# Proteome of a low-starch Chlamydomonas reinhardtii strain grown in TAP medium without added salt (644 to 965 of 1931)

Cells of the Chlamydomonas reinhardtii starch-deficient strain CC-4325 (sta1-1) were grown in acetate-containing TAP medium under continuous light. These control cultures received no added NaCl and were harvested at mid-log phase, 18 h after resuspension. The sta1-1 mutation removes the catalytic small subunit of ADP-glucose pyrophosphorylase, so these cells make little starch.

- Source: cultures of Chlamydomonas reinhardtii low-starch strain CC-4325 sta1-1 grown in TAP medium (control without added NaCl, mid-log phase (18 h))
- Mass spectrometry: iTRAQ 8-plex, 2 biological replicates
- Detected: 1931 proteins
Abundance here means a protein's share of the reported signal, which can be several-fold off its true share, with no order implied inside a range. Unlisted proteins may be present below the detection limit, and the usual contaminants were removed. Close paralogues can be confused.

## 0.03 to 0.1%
- 522875m (522875m)
- A5YU13 (CYP97C3)
- A8IYP5 (Thioredoxin h2)
- A8JDX8 (Pyruvate kinase)
- A8JFN4 (Peptidyl-prolyl cis-trans isomerase)
- AAA1 (Plastidic ADP/ATP translocase)
- ADK4 (Adenylate kinase 4)
- AGO3 (Argonaute-like protein)
- ALB3.2 (Inner membrane ALBINO3-like protein 2, chloroplastic)
- ALD1 (Aldehyde dehydrogenase)
- AMYA2 (Alpha-amylase)
- AP2A1 (Alpha-adaptin)
- APE1 (Predicted protein)
- APE2 (Triose phosphate translocator)
- ATP4 (Mitochondrial F1F0 ATP synthase, delta subunit)
- ATP6 (ATP synthase F1F0 subunit 6)
- ATPvA2 (V-type proton ATPase subunit a)
- ATPvD1 (Vacuolar H+ ATPase V0 sector, subunit D)
- ATS2 (ATP-sulfurylase)
- BCC2 (Acetyl-coa biotin carboxyl carrier)
- CAS1 (Terpene cyclase/mutase family member)
- CCT4 (T-complex protein 1 subunit delta)
- CCT6 (T-complex protein, zeta subunit)
- CDJ1 (Chloroplast DnaJ-like protein)
- Cds1 (ATP-binding cassette half-transporter cadmium sensitive 1)
- CGL26 (Saposin B-type domain-containing protein)
- CGL73 (Uncharacterized protein)
- CGL78 (Uncharacterized protein)
- CGS1 (Cystathionine gamma-synthase)
- CHLREDRAFT_100494 (Predicted protein)
- CHLREDRAFT_100777 (Methionine synthase reductase)
- CHLREDRAFT_101671 (Malonyl-CoA:acyl-carrier-protein transacylase)
- CHLREDRAFT_104082 (Predicted protein)
- CHLREDRAFT_104732 (Predicted protein)
- CHLREDRAFT_105267 (Predicted protein)
- CHLREDRAFT_107210 (GlsA-related protein)
- CHLREDRAFT_110360 (Predicted protein)
- CHLREDRAFT_111453 (Predicted protein)
- CHLREDRAFT_113074 (Uncharacterized protein)
- CHLREDRAFT_114854 (Predicted protein)
- CHLREDRAFT_115042 (Predicted protein)
- CHLREDRAFT_121379 (Predicted protein)
- CHLREDRAFT_121619 (Predicted protein)
- CHLREDRAFT_123507 (Carboxypeptidase)
- CHLREDRAFT_126059 (Small ribosomal subunit protein uS2)
- CHLREDRAFT_130438 (Amine oxidase domain-containing protein)
- CHLREDRAFT_131412 (Nucleosome remodeling factor)
- CHLREDRAFT_132204 (Predicted protein)
- CHLREDRAFT_132437 (NmrA-like domain-containing protein)
- CHLREDRAFT_140111 (Gliding motility related CaM kinase)
- CHLREDRAFT_144281 (Survival protein SurE-like phosphatase/nucleotidase domain-containing protein)
- CHLREDRAFT_145395 (Predicted protein)
- CHLREDRAFT_145585 (Uncharacterized protein)
- CHLREDRAFT_147090 (Predicted protein)
- CHLREDRAFT_147728 (Predicted protein)
- CHLREDRAFT_150073 (Predicted protein)
- CHLREDRAFT_152654 (Uncharacterized protein)
- CHLREDRAFT_153242 (cGMP-dependent protein kinase)
- CHLREDRAFT_154066 (Predicted protein)
- CHLREDRAFT_154885 (Predicted protein)
- CHLREDRAFT_157842 (Predicted protein)
- CHLREDRAFT_158173 (Uncharacterized protein)
- CHLREDRAFT_161043 (Predicted protein)
- CHLREDRAFT_166479 (Predicted protein)
- CHLREDRAFT_166799 (Predicted protein)
- CHLREDRAFT_169691 (Predicted protein)
- CHLREDRAFT_170716 (Predicted protein)
- CHLREDRAFT_171165 (Fibrocystin-like protein)
- CHLREDRAFT_171374 (Predicted protein)
- CHLREDRAFT_175227 (Predicted protein)
- CHLREDRAFT_175612 (Predicted protein)
- CHLREDRAFT_176522 (Predicted protein)
- CHLREDRAFT_176621 (Predicted protein)
- CHLREDRAFT_177090 (Predicted protein)
- CHLREDRAFT_179887 (Predicted protein)
- CHLREDRAFT_179989 (Predicted protein)
- CHLREDRAFT_181502 (Predicted protein)
- CHLREDRAFT_182345 (Predicted protein)
- CHLREDRAFT_183554 (Predicted protein)
- CHLREDRAFT_183897 (Uncharacterized protein)
- CHLREDRAFT_184617 (Uncharacterized protein)
- CHLREDRAFT_186616 (6,7-dimethyl-8-ribityllumazine synthase)
- CHLREDRAFT_186648 (Transcription factor)
- CHLREDRAFT_186662 (Predicted protein)
- CHLREDRAFT_186774 (Predicted protein)
- CHLREDRAFT_187654 (Uncharacterized protein)
- CHLREDRAFT_187884 (Histone H2A)
- CHLREDRAFT_187979 (Predicted protein)
- CHLREDRAFT_188153 (Uncharacterized protein)
- CHLREDRAFT_188454 (Predicted protein)
- CHLREDRAFT_188591 (Uncharacterized protein)
- CHLREDRAFT_189051 (Predicted protein)
- CHLREDRAFT_190138 (Iron-binding zinc finger CDGSH type domain-containing protein)
- CHLREDRAFT_190503 (Predicted protein)
- CHLREDRAFT_190934 (Predicted protein)
- CHLREDRAFT_191409 (SAP domain-containing protein)
- CHLREDRAFT_191691 (Predicted protein)
- CHLREDRAFT_192448 (Uncharacterized protein)
- CHLREDRAFT_192476 (RNA binding protein)
- CHLREDRAFT_192833 (Uncharacterized protein)
- CHLREDRAFT_193475 (Predicted protein)
- CHLREDRAFT_193626 (PDZ domain-containing protein)
- CHLREDRAFT_193711 (Flavoprotein)
- CHLREDRAFT_194028 (Uncharacterized protein)
- CHLREDRAFT_194033 (Predicted protein)
- CHLREDRAFT_194382 (Nuclear pre-mRNA splicing factor, component of splicing factor 3b)
- CHLREDRAFT_194623 (Programmed cell death protein 6-interacting protein)
- CHLREDRAFT_194644 (C2 domain-containing protein)
- CHLREDRAFT_206121 (Methylenetetrahydrofolate dehydrogenase/ methylenetetrahydrofolate cyclohydrolase)
- CHLREDRAFT_206138 (TPR protein)
- CHLREDRAFT_206251 (Predicted protein)
- CHLREDRAFT_39139 (Predicted protein)
- CHLREDRAFT_58437 (Predicted protein)
- CHLREDRAFT_80327 (glucose-6-phosphate 1-epimerase)
- CHLREDRAFT_82208 (Predicted protein)
- CHLREDRAFT_93758 (Predicted protein)
- CHLREDRAFT_97144 (Predicted protein)
- CHLRE_03g193850v5 (Succinyl-CoA ligase)
- CHLRE_04g222800v5 (LciD)
- CHLRE_10g456100v5 (NAD(P)H dehydrogenase (quinone))
- ckI (Casein kinase I)
- CL-PK2 (Cyclic nucreotide dependent protein kinase II)
- CLPR3 (ATP-dependent Clp protease proteolytic subunit)
- COX4 (Mitochondrial cytochrome c oxidase subunit 4, 13 kD)
- CPE1 (Chloroplast processing enzyme)
- CPLD10 (Predicted protein)
- CPLD12 (Uncharacterized protein)
- CPLD28 (Predicted protein)
- CPLD44 (Thylakoid lumenal protein)
- CRB1 (C1, subunit of the circadian RNA-binding protein CHLAMY 1)
- CRB3 (Circadian RNA-binding protein CHLAMY 1 subunit C3)
- CrCDPK1 (Calcium-dependent protein kinase)
- ctSRP54 (Chloroplast SRP54)
- CYN19-2 (Peptidyl-prolyl cis-trans isomerase)
- DEH1 (Cytoplasmic DExD/H-box RNA helicase)
- DHC1B (Cytoplasmic dynein 2 heavy chain 1)
- DLA1 (Acetyltransferase component of pyruvate dehydrogenase complex)
- DLA3m (Dihydrolipoamide S-acetyltransferase)
- DRG1p (DRG1m)
- DRP2 (Dynamin-related GTPase)
- EFG3 (Elongation factor-like protein)
- EIF1A (Eukaryotic initiation factor)
- EIF2G (Eukaryotic initiation factor)
- EIF3D (Eukaryotic initiation factor)
- EIF4A3 (Eukaryotic initiation factor)
- EIF5Bb (Eukaryotic initiation factor)
- ERF1 (Eukaryotic release factor 1)
- EZY4 (UDP-glucose 4-epimerase like protein)
- EZY9 (Zygote-specific Zys3 like protein)
- FAP103 (Nucleoside diphosphate kinase)
- FAP151 (Flagellar associated protein)
- FAP211 (Flagellar associated protein)
- FAP214 (Flagellar associated protein)
- FAP224 (Flagellar associated protein)
- FAP35 (Flagellar associated protein)
- FAP67 (Nucleoside diphosphate kinase)
- FAS3 (Fasciclin-like protein)
- FKB15-1 (Peptidyl-prolyl cis-trans isomerase)
- FKB53 (Peptidyl-prolyl cis-trans isomerase)
- FLA14 (Dynein 8 kDa light chain, flagellar outer arm)
- FUM1 (Fumarate hydratase)
- GGH2 (Gamma-glutamyl hydrolase)
- GLB1 (Nitrogen regulatory protein PII)
- GluTRBP (Glutamyl-tRNA reductase binding protein)
- GRX1 (Glutaredoxin, CPYC type)
- GSD1 (Glutamic-gamma-semialdehyde dehydrogenase)
- GSHR1 (Glutathione reductase)
- GTR22 (Dolichyl-diphosphooligosaccharide--protein glycosyltransferase subunit 1)
- GUN4 (Tetrapyrrole-binding protein)
- HMOX1 (Heme oxygenase)
- HSK1 (Homoserine kinase)
- IDA4 (28 kDa inner dynein arm light chain, axonemal)
- ISG-C2 (Hydroxyproline-rich cell wall protein)
- ISU1 (Iron-sulfur cluster assembly protein)
- Lhca (Light-harvesting complex I protein)
- LHCA9 (Light-harvesting protein of photosystem I)
- LHCSR3 (Stress-related chlorophyll a/b binding protein 2)
- MITC11 (Mitochondrial carrier protein)
- MSD2 (Superoxide dismutase)
- MST1 (Mastigoneme-like flagellar protein)
- NGB1 (Nucleolar GTP-binding protein 1)
- NIFU3 (Iron-sulfur cluster assembly protein)
- NIP1 (NaCl-inducible protein)
- NPT1 (Nicotinamide phosphoribosyltransferase)
- NSG5 (Ribonucleoside-diphosphate reductase)
- NUOP3 (Mitochondrial NADH:ubiquinone oxidoreductase 19 kDa subunit)
- NUOS5 (NADH:ubiquinone oxidoreductase 10 kDa subunit)
- NUOS6 (NADH:ubiquinone oxidoreductase 13 kD-like subunit)
- OASTL4 (Cysteine synthase)
- PBB1 (Proteasome subunit beta type)
- PCN1 (Proliferating cell nuclear antigen)
- PDC3 (Mitochondrial pyruvate dehydrogenase complex, E1 component, alpha subunit)
- PDI3 (Protein disulfide isomerase)
- PDI4 (Protein disulfide isomerase)
- petB (Cytochrome b6)
- PHB1 (Prohibitin)
- PHC1 (Cell wall protein pherophorin-C1)
- PNP (Chloroplast polyribonucleotide phosphorylase)
- POA1 (Proteasome subunit alpha type)
- PP2A2 (PP2A-widerborst subunit)
- PP2A3 (Serine/threonine-protein phosphatase)
- PRP19 (Spliceosome component, nuclear pre-mRNA splicing factor)
- PRPL18 (Plastid ribosomal protein L18)
- PRPL27 (Plastid ribosomal protein L27)
- PRPL28 (Plastid ribosomal protein L28)
- PRX5 (Peroxiredoxin, type II)
- PRX7 (Peroxiredoxin)
- PSB28 (Photosystem II reaction center Psb28 protein)
- PSBP4 (Lumenal PsbP-like protein)
- PSBP6 (Lumen targeted protein)
- PSY (Chloroplast phytoene synthase)
- PTC1 (Low-affinity phosphate transporter)
- PWD1 (Phosphoglucan water dikinase)
- PYK5 (Pyruvate kinase)
- PYR2 (Aspartate carbamoyltransferase)
- QCR7 (Cytochrome b-c1 complex subunit 7)
- RBM8A (RNA binding motif protein)
- RECA (Chloroplast DNA recombination protein RECA)
- REF1 (RNA export factor)
- RFK2 (Riboflavin kinase)
- RPB1 (DNA-directed RNA polymerase subunit)
- RPL11 (Large ribosomal subunit protein uL5)
- RPL19 (Ribosomal protein L19)
- RPL24 (Ribosomal protein L24)
- RPL37a (Ribosomal protein L37a)
- RPN12 (26S proteasome regulatory subunit)
- RPN3 (26S proteasome regulatory subunit)
- RPPK2 (Ribose-phosphate pyrophosphokinase)
- RPS15 (Ribosomal protein S15)
- RPS17 (Ribosomal protein S17)
- RPS23 (Ribosomal protein S23)
- RPS27a (Ribosomal protein S27a)
- RPS29 (Ribosomal protein S29)
- RPS5 (Ribosomal protein S5)
- RPT2 (26S proteasome regulatory subunit)
- RPT4 (26S proteasome regulatory subunit)
- RPT5 (26S proteasome regulatory subunit)
- RSP3 (Flagellar radial spoke protein 3)
- SBD1 (Selenium binding protein)
- SEC31 (COP-II coat subunit)
- SERRS2 (Seryl-trna synthetase)
- SGT1 (Peptidyl serine alpha-galactosyltransferase)
- SHKG1 (3-phosphoshikimate 1-carboxyvinyltransferase)
- SMP12 (U1 small nuclear ribonucleoprotein)
- SODA (Superoxide dismutase [Mn], mitochondrial)
- SPL3 (SF3A3 splicing factor 3a, subunit 3)
- SPL7 (Splicing factor)
- SPS1m (thermospermine synthase)
- SSS4 (Starch synthase, chloroplastic/amyloplastic)
- STA11 (4-alpha-glucanotransferase)
- STT7 (Serine/threonine-protein kinase stt7, chloroplastic)
- SUFD (Iron-sulfur cluster assembly protein)
- TEF3 (Predicted protein)
- TEF4 (Rhodanese-like protein)
- TEF7 (Uncharacterized protein)
- TGD2 (Permease-like component of an ABC transporter)
- THD1 (Threonine dehydratase)
- THO3 (Oligopeptidase A)
- TIC22 (22 kDa translocon at the inner membrane of chloroplasts)
- TPR6 (Tetratricopeptide repeat protein, circadian expression)
- TRXf1 (Thioredoxin f1)
- TRXx (Thioredoxin x)
- UCP1 (Uncoupling protein)
- UROD2 (Uroporphyrinogen decarboxylase)
- UROS (Uroporphyrinogen-iii synthase)

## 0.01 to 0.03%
- CGL77 (Predicted protein)
- CHLREDRAFT_101947 (Predicted protein)
- CHLREDRAFT_117553 (Predicted protein)
- CHLREDRAFT_119554 (Predicted protein)
- CHLREDRAFT_122918 (Predicted protein)
- CHLREDRAFT_129245 (Predicted protein)
- CHLREDRAFT_129561 (DEAD box RNA helicase)
- CHLREDRAFT_130931 (Calcium transporting ATPase)
- CHLREDRAFT_148197 (Predicted protein)
- CHLREDRAFT_151184 (RAN GTPase activating protein, RANGAP1)
- CHLREDRAFT_151346 (Uncharacterized protein)
- CHLREDRAFT_153473 (Predicted protein)
- CHLREDRAFT_162765 (Mitochondrial NADH:ubiquinone oxidoreductase 23 kDa subunit)
- CHLREDRAFT_165967 (Predicted protein)
- CHLREDRAFT_169700 (Predicted protein)
- CHLREDRAFT_170196 (Predicted protein)
- CHLREDRAFT_174889 (Predicted protein)
- CHLREDRAFT_181988 (Uncharacterized protein)
- CHLREDRAFT_184707 (Uncharacterized protein)
- CHLREDRAFT_186813 (EF-hand domain-containing protein)
- CHLREDRAFT_189410 (Uncharacterized protein)
- CHLREDRAFT_190038 (Predicted protein)
- CHLREDRAFT_190697 (Predicted protein)
- CHLREDRAFT_191672 (Coiled-coil domain 6-like protein)
- CHLREDRAFT_192075 (Uncharacterized protein)
- CHLREDRAFT_193119 (Predicted thylakoid lumen protein)
- CHLREDRAFT_194978 (Sarcaleumin-like protein)
- CHLREDRAFT_195665 (VID72-domain protein)
- CHLREDRAFT_206213 (YCII-related protein)
- CHLREDRAFT_6783 (SNF2 superfamily protein)
- CLPR4 (ATP-dependent Clp protease proteolytic subunit)
- CLPR6 (ATP-dependent Clp protease proteolytic subunit)
- CPLD30 (Uncharacterized protein)
- CPY3 (Carboxypeptidase)
- DPE1 (4-alpha-glucanotransferase)
- FAP18 (Flagellar associated protein)
- FAP191 (Flagellar associated protein, quinone reductase-like protein)
- FBA2 (Fructose-1,6-bisphosphate aldolase)
- FDH1 (S-(hydroxymethyl)glutathione dehydrogenase)
- GAD1 (UDP-D-glucuronic acid decarboxylase)
- GBA1 (GTP binding protein TypA)
- Gclp1 (Gamma carbonic anhydrase)
- GDH2 (Glutamate dehydrogenase)
- GP1 (Vegetative cell wall protein gp1)
- HEM15 (Ferrochelatase)
- HSD1 (Homoserine dehydrogenase)
- ISG-C1 (Hydroxyproline-rich cell wall protein)
- Lci2 (Low CO2 inducible gene)
- PBD1 (Proteasome subunit beta type)
- PRD1 (Prephenate dehydratase)
- PSAE (Photosystem I reaction center subunit IV, chloroplastic)
- RPS26 (Ribosomal protein S26)
- RPS27 (Small ribosomal subunit protein eS27)
- SLY1 (SM/Sec1-family protein)
- SYP6 (Qc-SNARE protein, Tlg1/Syntaxin 6-family)
- TOC75 (75 kDa chloroplast membrane translocon)
- YPTC1 (GTP-binding protein YPTC1)